## Canis lupus LOC481722 (C4a anaphylatoxin)

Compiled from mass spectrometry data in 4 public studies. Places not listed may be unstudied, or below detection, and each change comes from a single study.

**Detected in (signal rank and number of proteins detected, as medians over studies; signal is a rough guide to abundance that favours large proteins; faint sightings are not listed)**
* blood plasma  rank 12 of 220 (1 study)
* cerebrospinal fluid  rank 30 of 1000 (1 study)
* mammary gland stroma  rank 59 of 160 (1 study)

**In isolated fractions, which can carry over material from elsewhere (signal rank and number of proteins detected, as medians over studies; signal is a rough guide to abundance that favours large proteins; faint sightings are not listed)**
* cerebrospinal fluid, SEC fraction 4  rank 12 of 1100 (1 study)
* cerebrospinal fluid, SEC fraction 5  rank 22 of 1200 (1 study)
* cerebrospinal fluid, extracellular vesicles  rank 17 of 670 (2 studies, 16 to 18)
* cerebrospinal fluid, depleted of abundant proteins  rank 36 of 1100 (1 study)

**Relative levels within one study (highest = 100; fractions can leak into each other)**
* fractions of cerebrospinal fluid: SEC fraction 4 100, SEC fraction 5 77, extracellular vesicles 63, whole 58, down to depleted of abundant proteins 40

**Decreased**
* laser-capture microdissected stroma of canine simple mammary carcinoma tissue | cancer-associated stroma vs matched normal stroma | 2.2-fold (n=14)

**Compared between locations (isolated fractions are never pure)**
* pooled cerebrospinal fluid from dogs | SEC fraction 3 vs SEC fraction 4 | 2.1-fold lower (n=3)